Macaca fascicularis ATP6V1E1 (V-type proton ATPase subunit E 1) [Q4R761]

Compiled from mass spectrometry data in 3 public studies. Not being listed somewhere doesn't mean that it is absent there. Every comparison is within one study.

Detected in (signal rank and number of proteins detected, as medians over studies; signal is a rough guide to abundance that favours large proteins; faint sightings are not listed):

cerebral cortex — rank 350 of 5300 (1 study)
spinal cord — rank 710 of 5200 (1 study)
liver — rank 1700 of 4300 (1 study)

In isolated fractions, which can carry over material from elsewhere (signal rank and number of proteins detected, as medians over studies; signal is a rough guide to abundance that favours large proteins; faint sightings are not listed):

cerebral cortex, synaptosomes — rank 110 of 7900 (1 study)